# Danio rerio actr3 (Actin-related protein 3)

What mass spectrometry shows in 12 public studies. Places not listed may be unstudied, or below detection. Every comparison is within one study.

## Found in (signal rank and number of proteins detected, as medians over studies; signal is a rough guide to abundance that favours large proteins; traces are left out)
sperm | rank 180 of 4700 (1 study)
PAC2 cells | rank 450 of 6400 (1 study)
larval trunk | rank 500 of 5700 (1 study)
embryo | rank 490 of 4600 (2 studies, 74 to 900)
larva | rank 900 of 6000 (1 study)
atrium | rank 990 of 5300 (1 study)
liver | rank 1000 of 5200 (1 study)
testis | rank 510 of 1100 (1 study)
ventricle | rank 1100 of 5000 (1 study)
eye | rank 1100 of 2700 (1 study)
gastrointestinal tract | rank 1100 of 1700 (1 study)

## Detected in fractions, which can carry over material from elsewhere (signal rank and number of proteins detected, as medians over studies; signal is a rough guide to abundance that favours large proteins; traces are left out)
lens, nucleus | rank 310 of 1500 (1 study)
lens, cortex | rank 440 of 1600 (1 study)

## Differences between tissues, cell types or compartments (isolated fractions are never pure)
lens of adult wild-type AB zebrafish | lens nucleus vs lens cortex | 1.7x higher (n=3)